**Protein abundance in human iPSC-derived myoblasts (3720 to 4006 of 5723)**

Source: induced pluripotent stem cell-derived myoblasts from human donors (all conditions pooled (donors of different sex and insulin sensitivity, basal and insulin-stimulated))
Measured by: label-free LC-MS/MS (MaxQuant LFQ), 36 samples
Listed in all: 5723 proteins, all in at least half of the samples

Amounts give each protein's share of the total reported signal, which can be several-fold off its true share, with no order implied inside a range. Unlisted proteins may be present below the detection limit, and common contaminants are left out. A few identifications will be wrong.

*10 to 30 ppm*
ABI2
ABLIM1
ADO
AKT1S1
AKT2
ALDH1A1
AMOTL2
AMT
ANKRD52
ANO10
ANTXR2
APOO
ARFGAP3
ARHGAP18
ARL15
ARMCX2
ARVCF
ASAP3
ATAD3B
ATG12
ATG4B
ATG9A
ATP6AP2
ATRX
AUP1
BABAM1
BAIAP2
BLOC1S2
BOD1
BORCS5
BPTF
BSDC1
BTAF1
CA2
CALCOCO1
CALCOCO2
CAMK2G
CBLL1
CC2D1A
CD109
CDC16
CDC37L1
CDK5
CGGBP1
CHD8
CHMP6
CKMT1A
CLCN5
CLGN
CLN5
CNOT2
CNOT9
COG6
CPSF4
CREB1/ATF1/CREM
CRNKL1
CROT
CWC22
DHRS1
DLG3
DMD
DNAJB12
DNAJC17
DNASE2
DOLPP1
DOP1B
DUSP12
ECHDC3
EFNB1
EIF2D
EMC2
EMC3
EPDR1
EPHX2
ERAL1
ESF1
FAM20B
FAM234A
FAM91A1
FBXL18
FIG4
FLCN
FN3K
FUT11
GABARAPL1
GABPB1
GADD45GIP1
GALNT1
GATB
GATM
GBP2
GCAT
GET4
GHITM
GLA
GNPNAT1
GPR107
GRK2
GSTM1
GULP1
GYG2
HEBP2
HIF1AN
HIGD1A/HIGD1C
HIP1R
HMGN4
HS2ST1
IGFBP4
IGFBP5
INTS14
IQGAP3
ITCH
ITGA11
ITGA2
ITGB5
ITPKC
KCTD12
KIFC1
KIN
LAMTOR2
LARP4B
LHPP
LIMD1
LIPA
LMF2
LRCH3
LRCH4
LRRC20
MAEA
MALSU1
MAN1B1
MAPK8IP3
MAPRE3
MARCHF5
ME3
MED14
MED29
METTL1
MEX3A
MFF
MFSD10
MICU1
MIEN1
MLF2
MRPL33
MRTFB
MSRA
MSTO1
MTFR1L
MTMR1
MTSS2
MYO1E
NAA40
NAGLU
NBEAL2
NDUFA8
NDUFAF1
NDUFAF3
NDUFAF7
NEDD4L
NEU1
NISCH
NOP10
NOP53
NRBF2
OBSCN
OGFRL1
PAK1
PANX1
PAXBP1
PCBD2
PCF11
PDZD11
PFDN4
PHACTR4
PISD
PLCB2
PLCH1
PLEKHG3
PNPO
POLR1B
POLR3A
PPIL2
PRAG1
PRP4K
PRTFDC1
PRXL2B
PTGES
PTPN14
PUM2
PURB
PVR
PYCARD
PYGM
Q6ZSR9, Uncharacterized protein FLJ45252
RAB11FIP5
RABGEF1
RABGGTB
RABL3
RAD23A
RASA3
RB1
RBBP5
RBM33
RBM5
RFC1
RFT1
RICTOR
RIOX2
RMC1
RNASEH2B
RNF181
RPAIN
RPS6KA4
RPS6KB1
RTF2
RTKN
SAMHD1
SASH1
SCN2A/SCN3A/SCN1A
SDAD1
SERF2
SERPINE2
SH2D4A
SIAE
SIX1
SLC25A22
SLC30A1
SLC38A2
SMAP1
SMC5
SMC6
SMG9
SNAPIN
SNX15
SNX7
SOAT1
SP3
SPC25
SPRYD7
STAG1
STAU2
SUGP1
SURF1
TACC2
TACC3
TBC1D10B
TCEAL3
THADA
THOC7
TIMM13
TINAGL1
TMCO1
TMEM9
TNIK
TNRC6B
TRAF6
TRAPPC6B
TRIM22
TRIM5
TRMT2A
TSSC4
TTI1
TWSG1
UBE2F
UBE2V2
UNK
USP16
UTP11
VPS13A
VPS39
WASH3P/WASH2P/WASHC1
WDHD1
WLS
XPNPEP3
XRN1
ZC3H11A
ZC3H4
ZC3H7B
ZFAND1
ZFYVE19
ZMIZ1
ZMYM2
ZNF346
ZNF629
ZNF787
ZNRD2